**Vitis vinifera VIT_08s0007g03960 (phosphopyruvate hydratase) [F6HKH3]**

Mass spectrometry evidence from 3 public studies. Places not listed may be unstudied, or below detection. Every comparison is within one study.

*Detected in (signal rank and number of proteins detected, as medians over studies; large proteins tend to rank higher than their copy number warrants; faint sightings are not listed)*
leaf petiole (Vitis vinifera with Grapevine red blotch virus); rank 13 of 4000 (1 study)
leaf petiole; rank 19 of 3900 (1 study)
berry skin; rank 10 of 1000 (1 study)
berry mesocarp; rank 18 of 1400 (1 study)
berry skin (Vitis vinifera with Vitis berlandieri with Vitis riparia); rank 17 of 1000 (1 study)
berry skin (Vitis vinifera with Vitis labrusca); rank 22 of 820 (1 study)
leaf (Vitis vinifera with Grapevine red blotch virus); rank 72 of 3000 (1 study)
leaf; rank 71 of 2900 (1 study)
young leaf (Vitis vinifera with Grapevine red blotch virus); rank 80 of 2400 (1 study)
young leaf; rank 95 of 2400 (1 study)